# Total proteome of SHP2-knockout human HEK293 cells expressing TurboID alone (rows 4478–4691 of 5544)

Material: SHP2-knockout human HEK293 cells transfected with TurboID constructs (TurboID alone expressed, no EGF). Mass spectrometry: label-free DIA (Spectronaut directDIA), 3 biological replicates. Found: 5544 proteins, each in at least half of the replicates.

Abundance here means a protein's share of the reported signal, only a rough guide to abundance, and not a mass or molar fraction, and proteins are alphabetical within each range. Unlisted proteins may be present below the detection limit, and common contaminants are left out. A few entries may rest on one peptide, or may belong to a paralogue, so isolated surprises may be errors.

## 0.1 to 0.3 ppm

| Gene | Accession | Protein name |
| --- | --- | --- |
| ACY1 | Q03154 | Aminoacylase-1 |
| AHCTF1 | Q8WYP5 | Protein ELYS |
| AKTIP | Q9H8T0 | AKT-interacting protein |
| AMACR | Q9UHK6 | Alpha-methylacyl-CoA racemase |
| AMMECR1L | Q6DCA0 | AMMECR1-like protein |
| ARFGEF3 | Q5TH69 | Brefeldin A-inhibited guanine nucleotide-exchange protein 3 |
| ARHGEF11 | O15085 | Rho guanine nucleotide exchange factor 11 |
| ARHGEF5 | Q12774 | Rho guanine nucleotide exchange factor 5 |
| ARK2N | Q96B23 | Protein ARK2N |
| ARMH3 | Q5T2E6 | Armadillo-like helical domain-containing protein 3 |
| ASMTL | O95671 | Probable bifunctional dTTP/UTP pyrophosphatase/methyltransferase protein |
| ATG5 | Q9H1Y0 | Autophagy protein 5 |
| ATP11B | Q9Y2G3 | Phospholipid-transporting ATPase IF |
| ATXN3 | P54252 | Ataxin-3 |
| B4GALT3 | O60512 | Beta-1,4-galactosyltransferase 3 |
| BBC3 | Q9BXH1 | Bcl-2-binding component 3, isoforms 1/2 |
| BCAT1 | P54687 | Branched-chain-amino-acid aminotransferase, cytosolic |
| BCL7C | Q8WUZ0 | B-cell CLL/lymphoma 7 protein family member C |
| BICRA | Q9NZM4 | BRD4-interacting chromatin-remodeling complex-associated protein |
| BORCS6 | Q96GS4 | BLOC-1-related complex subunit 6 |
| BRD8 | Q9H0E9 | Bromodomain-containing protein 8 |
| BRIP1 | Q9BX63 | Fanconi anemia group J protein |
| BRSK2 | A0A0C4DGH9 | Serine/threonine-protein kinase BRSK2 |
| C2CD2 | Q9Y426 | C2 domain-containing protein 2 |
| C9orf78 | Q9NZ63 | Splicing factor C9orf78 |
| CASK | Q5JS72 | Peripheral plasma membrane protein CASK |
| CCDC9 | Q9Y3X0 | Coiled-coil domain-containing protein 9 |
| CCDC91 | Q7Z6B0 | Coiled-coil domain-containing protein 91 |
| CCNB2 | O95067 | G2/mitotic-specific cyclin-B2 |
| CCNY | Q8ND76 | Cyclin-Y |
| CCT6B | Q92526 | T-complex protein 1 subunit zeta-2 |
| CDK13 | Q14004 | Cyclin-dependent kinase 13 |
| CENPC | Q03188 | Centromere protein C |
| CHMP3 | Q9Y3E7 | Charged multivesicular body protein 3 |
| CHMP4C | Q96CF2 | Charged multivesicular body protein 4c |
| CLCN7 | P51798 | H(+)/Cl(-) exchange transporter 7 |
| CMSS1 | Q9BQ75 | Protein CMSS1 |
| CMTM6 | Q9NX76 | CKLF-like MARVEL transmembrane domain-containing protein 6 |
| CNOT8 | Q9UFF9 | CCR4-NOT transcription complex subunit 8 |
| COG1 | Q8WTW3 | Conserved oligomeric Golgi complex subunit 1 |
| CRTC1 | Q6UUV9 | CREB-regulated transcription coactivator 1 |
| CTU1 | Q7Z7A3 | Cytoplasmic tRNA 2-thiolation protein 1 |
| CXorf38 | Q8TB03 | Uncharacterized protein CXorf38 |
| CYB561D2 | O14569 | Transmembrane reductase CYB561D2 |
| DENND4A | Q7Z401 | C-myc promoter-binding protein |
| DHX32 | Q7L7V1 | Putative pre-mRNA-splicing factor ATP-dependent RNA helicase DHX32 |
| DHX34 | Q14147 | Probable ATP-dependent RNA helicase DHX34 |
| DIAPH2 | O60879 | Protein diaphanous homolog 2 |
| DIMT1 | Q9UNQ2 | Dimethyladenosine transferase |
| DTL | Q9NZJ0 | Denticleless protein homolog |
| DVL2 | O14641 | Segment polarity protein dishevelled homolog DVL-2 |
| E2F3 | O00716 | Transcription factor E2F3 |
| ECT2 | Q9H8V3 | Protein ECT2 |
| EI24 | O14681 | Etoposide-induced protein 2.4 homolog |
| ENO3 | P13929 | Beta-enolase |
| EOGT | Q5NDL2 | EGF domain-specific O-linked N-acetylglucosamine transferase |
| EPB41L1 | Q9H4G0 | Band 4.1-like protein 1 |
| ERAL1 | O75616 | GTPase Era, mitochondrial |
| ERCC4 | Q92889 | DNA repair endonuclease XPF |
| FAIM | Q9NVQ4 | Fas apoptotic inhibitory molecule 1 |
| FAM171A2 | A8MVW0 | Protein FAM171A2 |
| FAU | P62861 | Ubiquitin-like FUBI-ribosomal protein eS30 fusion protein |
| FNBP1 | Q96RU3 | Formin-binding protein 1 |
| FOSB | P53539 | Protein FosB |
| FOXC1 | Q12948 | Forkhead box protein C1 |
| FOXJ3 | Q9UPW0 | Forkhead box protein J3 |
| FOXO1 | Q12778 | Forkhead box protein O1 |
| GALNT12 | Q8IXK2 | Polypeptide N-acetylgalactosaminyltransferase 12 |
| GLMN | Q92990 | Glomulin |
| GMNN | O75496 | Geminin |
| GOLPH3L | Q9H4A5 | Golgi phosphoprotein 3-like |
| GOPC | Q9HD26 | Golgi-associated PDZ and coiled-coil motif-containing protein |
| GPATCH11 | Q8N954 | G patch domain-containing protein 11 |
| GPATCH4 | Q5T3I0 | G patch domain-containing protein 4 |
| GTF2B | Q00403 | Transcription initiation factor IIB |
| HAUS7 | Q99871 | HAUS augmin-like complex subunit 7 |
| HERC4 | Q5GLZ8 | Probable E3 ubiquitin-protein ligase HERC4 |
| HK2 | P52789 | Hexokinase-2 |
| HMGXB4 | Q9UGU5 | HMG domain-containing protein 4 |
| HOXD4 | P09016 | Homeobox protein Hox-D4 |
| ID4 | P47928 | DNA-binding protein inhibitor ID-4 |
| IDI1 | Q13907 | Isopentenyl-diphosphate Delta-isomerase 1 |
| IFRD1 | O00458 | Interferon-related developmental regulator 1 |
| IFT140 | Q96RY7 | Intraflagellar transport protein 140 homolog |
| ING3 | Q9NXR8 | Inhibitor of growth protein 3 |
| INPP1 | P49441 | Inositol polyphosphate 1-phosphatase |
| INTS15 | Q96N11 | Integrator complex subunit 15 |
| IREB2 | P48200 | Iron-responsive element-binding protein 2 |
| JAG2 | Q9Y219 | Protein jagged-2 |
| KIAA0930 | Q6ICG6 | Uncharacterized protein KIAA0930 |
| KIAA1217 | Q5T5P2 | Sickle tail protein homolog |
| KIDINS220 | Q9ULH0 | Kinase D-interacting substrate of 220 kDa |
| KLHL15 | Q96M94 | Kelch-like protein 15 |
| L3MBTL3 | Q96JM7 | Lethal(3)malignant brain tumor-like protein 3 |
| LACTB | P83111 | Serine beta-lactamase-like protein LACTB, mitochondrial |
| LHCGR | H7C226 | Lutropin-choriogonadotropic hormone receptor |
| LHX1/LHX5 | P48742 | LIM/homeobox protein Lhx1 |
| LLGL2 | Q6P1M3 | LLGL scribble cell polarity complex component 2 |
| LPGAT1 | Q92604 | Acyl-CoA:lysophosphatidylglycerol acyltransferase 1 |
| LPIN1 | Q14693 | Phosphatidate phosphatase LPIN1 |
| LZIC | Q8WZA0 | Protein LZIC |
| MAGED4 | Q96JG8 | Melanoma-associated antigen D4 |
| MAN1A2 | O60476 | Mannosyl-oligosaccharide 1,2-alpha-mannosidase IB |
| MAPKAPK3 | Q16644 | MAP kinase-activated protein kinase 3 |
| MARVELD1 | Q9BSK0 | MARVEL domain-containing protein 1 |
| MASTL | Q96GX5 | Serine/threonine-protein kinase greatwall |
| MBLAC2 | Q68D91 | Acyl-coenzyme A thioesterase MBLAC2 |
| MCUB | Q9NWR8 | Calcium uniporter regulatory subunit MCUb, mitochondrial |
| MED12 | Q93074 | Mediator of RNA polymerase II transcription subunit 12 |
| MKNK1 | Q9BUB5 | MAP kinase-interacting serine/threonine-protein kinase 1 |
| MKRN1 | Q9UHC7 | E3 ubiquitin-protein ligase makorin-1 |
| MPZL1 | O95297 | Myelin protein zero-like protein 1 |
| MRTFA | Q969V6 | Myocardin-related transcription factor A |
| MTRF1 | A0A087WZ41 | \Peptide chain release factor 1, mitochondrial (Fragment)\ |
| MYL9 | P24844 | Myosin regulatory light polypeptide 9 |
| NCK2 | O43639 | Cytoplasmic protein NCK2 |
| NKAPD1 | Q6ZUT1 | Uncharacterized protein NKAPD1 |
| NOL4L | A0A087X0N3 | Nucleolar protein 4-like |
| NR2C2AP | Q86WQ0 | Nuclear receptor 2C2-associated protein |
| NR2F2 | P24468 | COUP transcription factor 2 |
| NSA2 | O95478 | Ribosome biogenesis protein NSA2 homolog |
| NUP42 | O15504 | Nucleoporin NUP42 |
| NUTF2 | P61970 | Nuclear transport factor 2 |
| OGFOD1 | Q8N543 | Prolyl 3-hydroxylase OGFOD1 |
| OSTF1 | Q92882 | Osteoclast-stimulating factor 1 |
| PACC1 | Q9H813 | Proton-activated chloride channel |
| PAX6 | A0A1W2PPN2 | Paired box protein Pax-6 |
| PCYT1B | Q9Y5K3 | Choline-phosphate cytidylyltransferase B |
| PEX10 | O60683 | Peroxisome biogenesis factor 10 |
| PGK2 | P07205 | Phosphoglycerate kinase 2 |
| PIGX | Q8TBF5 | GPI alpha-1,4-mannosyltransferase I, stabilizing subunit |
| PODXL2 | Q9NZ53 | Podocalyxin-like protein 2 |
| POFUT2 | Q9Y2G5 | GDP-fucose protein O-fucosyltransferase 2 |
| POLR3D | P05423 | DNA-directed RNA polymerase III subunit RPC4 |
| PRR12 | Q9ULL5 | Proline-rich protein 12 |
| PTK2 | Q05397 | Focal adhesion kinase 1 |
| PTPN6 | P29350 | Tyrosine-protein phosphatase non-receptor type 6 |
| QRICH2 | Q9H0J4 | Glutamine-rich protein 2 |
| RAB3D | O95716 | Ras-related protein Rab-3D |
| RAD18 | Q9NS91 | E3 ubiquitin-protein ligase RAD18 |
| RAD9A | Q99638 | Cell cycle checkpoint control protein RAD9A |
| RALBP1 | Q15311 | RalA-binding protein 1 |
| RAP1GDS1 | P52306 | Rap1 GTPase-GDP dissociation stimulator 1 |
| RB1CC1 | Q8TDY2 | RB1-inducible coiled-coil protein 1 |
| RBM45 | Q8IUH3 | RNA-binding protein 45 |
| RINL | Q6ZS11 | Ras and Rab interactor-like protein |
| RNF126 | Q9BV68 | E3 ubiquitin-protein ligase RNF126 |
| RPS6KB1 | P23443 | Ribosomal protein S6 kinase beta-1 |
| RRAS | P10301 | Ras-related protein R-Ras |
| RUFY3 | Q7L099 | Protein RUFY3 |
| RWDD1 | Q9H446 | RWD domain-containing protein 1 |
| S100A9 | P06702 | Protein S100-A9 |
| SAP30 | O75446 | Histone deacetylase complex subunit SAP30 |
| SDHAF2 | Q9NX18 | Succinate dehydrogenase assembly factor 2, mitochondrial |
| SDK2 | Q58EX2 | Protein sidekick-2 |
| SERPINB2 | P05120 | Plasminogen activator inhibitor 2 |
| SETX | Q7Z333 | Probable helicase senataxin |
| SIRT2 | Q8IXJ6 | NAD-dependent protein deacetylase sirtuin-2 |
| SIX3 | O95343 | Homeobox protein SIX3 |
| SLC16A10 | Q8TF71 | Monocarboxylate transporter 10 |
| SLC30A1 | Q9Y6M5 | Proton-coupled zinc antiporter SLC30A1 |
| SLC6A11 | P48066 | Sodium- and chloride-dependent GABA transporter 3 |
| SLC7A11 | Q9UPY5 | Cystine/glutamate transporter |
| SMC5 | Q8IY18 | Structural maintenance of chromosomes protein 5 |
| SMG1 | Q96Q15 | Serine/threonine-protein kinase SMG1 |
| SPATS2 | Q86XZ4 | Spermatogenesis-associated serine-rich protein 2 |
| SPOUT1 | Q5T280 | 28S rRNA (uridine-N(3))-methyltransferase |
| SRA1 | Q9HD15 | Steroid receptor RNA activator 1 |
| SRCAP | Q6ZRS2 | Helicase SRCAP |
| STK3 | Q13188 | Serine/threonine-protein kinase 3 |
| STXBP2 | Q15833 | Syntaxin-binding protein 2 |
| SULT1A2 | E9PKR8 | Sulfotransferase |
| SV2A | Q7L0J3 | Synaptic vesicle glycoprotein 2A |
| SVIP | Q8NHG7 | Small VCP/p97-interacting protein |
| SYAP1 | Q96A49 | Synapse-associated protein 1 |
| TBC1D4 | O60343 | TBC1 domain family member 4 |
| TCIRG1 | Q13488 | V-type proton ATPase 116 kDa subunit a 3 |
| TDRD3 | Q9H7E2 | Tudor domain-containing protein 3 |
| TMEM126B | Q8IUX1 | Complex I assembly factor TMEM126B, mitochondrial |
| TMEM161A | Q9NX61 | Transmembrane protein 161A |
| TMEM186 | Q96B77 | Transmembrane protein 186 |
| TOM1 | O60784 | Target of Myb1 membrane trafficking protein |
| TRAF2 | Q12933 | TNF receptor-associated factor 2 |
| TRAPPC2/TRAPPC2B | P0DI81 | Trafficking protein particle complex subunit 2 |
| TRAPPC9 | Q96Q05 | Trafficking protein particle complex subunit 9 |
| TRIM35 | Q9UPQ4 | E3 ubiquitin-protein ligase TRIM35 |
| TRIM56 | Q9BRZ2 | E3 ubiquitin-protein ligase TRIM56 |
| TRIP11 | Q15643 | Thyroid receptor-interacting protein 11 |
| TSPAN13 | O95857 | Tetraspanin-13 |
| TTC39A | Q5SRH9 | Tetratricopeptide repeat protein 39A |
| TTYH3 | Q9C0H2 | Protein tweety homolog 3 |
| TUBB4A | M0R042 | Tubulin beta chain |
| UBAP2 | Q5T6F2 | Ubiquitin-associated protein 2 |
| UBE2D1/UBE2D4 | P51668 | Ubiquitin-conjugating enzyme E2 D1 |
| UBIAD1 | Q9Y5Z9 | UbiA prenyltransferase domain-containing protein 1 |
| UCHL3 | P15374 | Ubiquitin carboxyl-terminal hydrolase isozyme L3 |
| UIMC1 | Q96RL1 | BRCA1-A complex subunit RAP80 |
| UQCC6 | Q69YU5 | Ubiquinol-cytochrome c reductase complex assembly factor 6 |
| USP32 | Q8NFA0 | Ubiquitin carboxyl-terminal hydrolase 32 |
| UTP6 | Q9NYH9 | U3 small nucleolar RNA-associated protein 6 homolog |
| WDR54 | Q9H977 | WD repeat-containing protein 54 |
| WDTC1 | Q8N5D0 | WD and tetratricopeptide repeats protein 1 |
| WWP2 | O00308 | NEDD4-like E3 ubiquitin-protein ligase WWP2 |
| XYLB | O75191 | Xylulose kinase |
| YAF2 | Q8IY57 | YY1-associated factor 2 |
| YBX2 | Q9Y2T7 | Y-box-binding protein 2 |
| YEATS2 | Q9ULM3 | YEATS domain-containing protein 2 |
| ZAP70 | P43403 | Tyrosine-protein kinase ZAP-70 |
| ZFYVE27 | Q5T4F4 | Protrudin |
| ZMYM2 | Q9UBW7 | Zinc finger MYM-type protein 2 |
| ZNF197 | O14709 | Zinc finger protein 197 |
| ZNF318 | Q5VUA4 | Zinc finger protein 318 |
| ZNF574 | Q6ZN55 | Zinc finger protein 574 |
| ZNF581 | Q9P0T4 | Zinc finger protein 581 |